== CAR 14:0 (entries 1 to 157 of 314) ==

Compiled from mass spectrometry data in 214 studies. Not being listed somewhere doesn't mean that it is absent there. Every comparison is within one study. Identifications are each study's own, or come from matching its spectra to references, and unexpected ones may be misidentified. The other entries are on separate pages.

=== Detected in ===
blood plasma (Homo sapiens); 36 studies
blood serum (Homo sapiens); 16 studies
liver (Mus musculus); 16 studies
blood plasma (Mus musculus); 16 studies
blood serum (Mus musculus); 13 studies
heart (Mus musculus); 9 studies
brain (Mus musculus); 7 studies
skeletal muscle (Mus musculus); 5 studies
cecal contents (Mus musculus); 5 studies
lung (Mus musculus); 5 studies
blood plasma (Rattus norvegicus); 5 studies
cerebral cortex (Mus musculus); 4 studies
kidney (Mus musculus); 4 studies
blood (Homo sapiens); 3 studies
feces (Homo sapiens); 3 studies
left ventricle (Homo sapiens); 3 studies
soleus muscle (Mus musculus); 3 studies
hypothalamus (Mus musculus); 3 studies
feces (Mus musculus); 3 studies
bone marrow-derived macrophages (Mus musculus); 3 studies
blood serum (Rattus norvegicus); 3 studies
liver (Rattus norvegicus); 3 studies
skeletal muscle (Bos taurus); 2 studies
larva (Danio rerio); 2 studies
head (Drosophila melanogaster); 2 studies
breast cancer cell lines (Homo sapiens); 2 studies
kidney cancer cell lines (Homo sapiens); 2 studies
liver cancer cell lines (Homo sapiens); 2 studies
prostate cancer cell lines (Homo sapiens); 2 studies
urine (Homo sapiens); 2 studies
skeletal muscle (Homo sapiens); 2 studies
cerebrospinal fluid (Homo sapiens); 2 studies
A375 cells (Homo sapiens); 2 studies
small intestine (Mus musculus); 2 studies
bone marrow (Mus musculus); 2 studies
small intestine contents (Mus musculus); 2 studies
basal ganglia (Mus musculus); 2 studies
cerebellum (Mus musculus); 2 studies
hippocampus (Mus musculus); 2 studies
medulla (Mus musculus); 2 studies
midbrain (Mus musculus); 2 studies
olfactory bulb (Mus musculus); 2 studies
pons (Mus musculus); 2 studies
thalamus (Mus musculus); 2 studies
hippocampus (Rattus norvegicus); 2 studies
right ventricle (Rattus norvegicus); 2 studies
feces (microbial community with Homo sapiens); 2 studies
blood serum (Bos taurus); 1 study
embryo (Caenorhabditis elegans); 1 study
blood serum (Canis lupus familiaris); 1 study
embryo (Danio rerio); 1 study
autonomic ganglia cancer cell lines (Homo sapiens); 1 study
biliary tract cancer cell lines (Homo sapiens); 1 study
bone cancer cell lines (Homo sapiens); 1 study
central nervous system cancer cell lines (Homo sapiens); 1 study
endometrium cancer cell lines (Homo sapiens); 1 study
haematopoietic and lymphoid cancer cell lines (Homo sapiens); 1 study
large intestine cancer cell lines (Homo sapiens); 1 study
lung cancer cell lines (Homo sapiens); 1 study
esophagus cancer cell lines (Homo sapiens); 1 study
ovary cancer cell lines (Homo sapiens); 1 study
pancreas cancer cell lines (Homo sapiens); 1 study
pleura cancer cell lines (Homo sapiens); 1 study
skin cancer cell lines (Homo sapiens); 1 study
soft tissue cancer cell lines (Homo sapiens); 1 study
stomach cancer cell lines (Homo sapiens); 1 study
upper aerodigestive tract cancer cell lines (Homo sapiens); 1 study
urinary tract cancer cells (Homo sapiens); 1 study
HEK293 cells (Homo sapiens); 1 study
SKOV3IP1 cells (Homo sapiens); 1 study
glioma neurospheres (Homo sapiens); 1 study
GSC 8-11 cells (Homo sapiens); 1 study
muscle (Homo sapiens); 1 study
AML cell lines (Homo sapiens); 1 study
B-cell ALL cell lines (Homo sapiens); 1 study
B-cell lymphoma cell lines (Homo sapiens); 1 study
CML cell lines (Homo sapiens); 1 study
Ewing sarcoma cell lines (Homo sapiens); 1 study
T-cell ALL cell lines (Homo sapiens); 1 study
T-cell lymphoma cell lines (Homo sapiens); 1 study
bile duct cancer cell lines (Homo sapiens); 1 study
chondrosarcoma cell lines (Homo sapiens); 1 study
colorectal cancer cell lines (Homo sapiens); 1 study
endometrial cancer cell lines (Homo sapiens); 1 study
esophageal cancer cell lines (Homo sapiens); 1 study
giant cell tumor cells (Homo sapiens); 1 study
glioma cells (Homo sapiens); 1 study
other leukemia cell lines (Homo sapiens); 1 study
NSCLC cell lines (Homo sapiens); 1 study
small cell lung cancer cells (Homo sapiens); 1 study
diffuse large B-cell lymphoma cell lines (Homo sapiens); 1 study
Hodgkin lymphoma cell lines (Homo sapiens); 1 study
medulloblastoma cell lines (Homo sapiens); 1 study
melanoma cell lines (Homo sapiens); 1 study
mesothelioma cell lines (Homo sapiens); 1 study
multiple myeloma cells (Homo sapiens); 1 study
neuroblastoma cell lines (Homo sapiens); 1 study
osteosarcoma cell lines (Homo sapiens); 1 study
ovarian cancer cell lines (Homo sapiens); 1 study
pancreatic cancer cell lines (Homo sapiens); 1 study
skin fibroblasts (Homo sapiens); 1 study
blood serum (Homo sapiens with Plasmodium falciparum); 1 study
liver (Homo sapiens); 1 study
fibroblasts (Homo sapiens); 1 study
platelets (Homo sapiens); 1 study
OVCAR-8 cells (Homo sapiens); 1 study
NCI/ADR-RES cells (Homo sapiens); 1 study
subcutaneous adipose tissue (Homo sapiens); 1 study
visceral adipose tissue (Homo sapiens); 1 study
jejunum lumen (Homo sapiens); 1 study
melanoma xenograft tumor (Homo sapiens with Mus musculus); 1 study
22Rv1 cells (Homo sapiens); 1 study
induced pluripotent stem cells (Homo sapiens); 1 study
pluripotent stem cells (Homo sapiens); 1 study
definitive endoderm (Homo sapiens); 1 study
anterior foregut endoderm (Homo sapiens); 1 study
lung progenitor cells (Homo sapiens); 1 study
HCT116 cells (Homo sapiens); 1 study
HK-2 cells (Homo sapiens); 1 study
786-O cells (Homo sapiens); 1 study
786-M1A cells (Homo sapiens); 1 study
786-M2A cells (Homo sapiens); 1 study
HOG cells (Homo sapiens); 1 study
U2OS cells (Homo sapiens); 1 study
intestinal lumen (Homo sapiens); 1 study
stool (Homo sapiens); 1 study
superior frontal grey matter (Homo sapiens); 1 study
superior frontal white matter (Homo sapiens); 1 study
superior parietal grey matter (Homo sapiens); 1 study
superior parietal white matter (Homo sapiens); 1 study
thyroid (Homo sapiens); 1 study
fallopian tube epithelial cells (Homo sapiens); 1 study
ovarian cancer cells (Homo sapiens); 1 study
hippocampus (Homo sapiens); 1 study
BT-474 cells (Homo sapiens); 1 study
CAL-120 cells (Homo sapiens); 1 study
Hs 578T cells (Homo sapiens); 1 study
lung tumor (Homo sapiens); 1 study
MIA PaCa-2 cells (Homo sapiens); 1 study
A375-VR cells (Homo sapiens); 1 study
HEK293T cells (Homo sapiens); 1 study
red blood cells (Homo sapiens); 1 study
clear cell renal cell carcinoma (Homo sapiens); 1 study
kidney (Homo sapiens); 1 study
MDS-L cells (Homo sapiens); 1 study
brain (Mesocricetus auratus); 1 study
adrenal gland (Mus musculus); 1 study
brown adipose tissue (Mus musculus); 1 study
ear skin (Mus musculus); 1 study
eye (Mus musculus); 1 study
testis (Mus musculus); 1 study
white adipose tissue (Mus musculus); 1 study
CD8 T cells (Mus musculus); 1 study
quadriceps muscle (Mus musculus); 1 study
nucleus accumbens (Mus musculus); 1 study
cecal contents (Mus musculus with Clostridioides difficile); 1 study
epididymal adipose tissue (Mus musculus); 1 study